# tssM1, Type VI secretion system component TssM1 in Pseudomonas aeruginosa

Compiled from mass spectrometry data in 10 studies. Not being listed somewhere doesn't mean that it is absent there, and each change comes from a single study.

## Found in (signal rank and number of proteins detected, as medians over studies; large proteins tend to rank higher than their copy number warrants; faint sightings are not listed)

- cultured cells (Pseudomonas aeruginosa with Pseudomonas phage WCHPA-P1) | rank 1000 of 3400 (1 study)
- cultured cells (Pseudomonas aeruginosa with Pseudomonas phage phiKZ) | rank 1100 of 3000 (2 studies, 510 to 1600)
- cultured cells | rank 1300 of 3300 (7 studies, 490 to 1900)
- intracellular in epithelial cells (Pseudomonas aeruginosa with Homo sapiens) | rank 2400 of 4200 (1 study)

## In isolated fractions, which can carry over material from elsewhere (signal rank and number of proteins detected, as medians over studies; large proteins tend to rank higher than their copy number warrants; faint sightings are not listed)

- cultured cells, extracellular vesicles | rank 240 of 1200 (1 study)

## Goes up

- carbenicillin (4 h) vs untreated 4 h control [Pseudomonas aeruginosa clinical isolate LESB58 grown in cation-adjusted Mueller-Hinton broth]: 11x (n=4)
- carbenicillin (4 h) vs untreated 4 h control [Pseudomonas aeruginosa clinical isolate LESlike1 grown in cation-adjusted Mueller-Hinton broth]: 3.4x (n=4)

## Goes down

- hydrogen peroxide (2 h) vs untreated 2 h control [Pseudomonas aeruginosa clinical isolate LESB58 grown in cation-adjusted Mueller-Hinton broth]: 2.1x (n=4)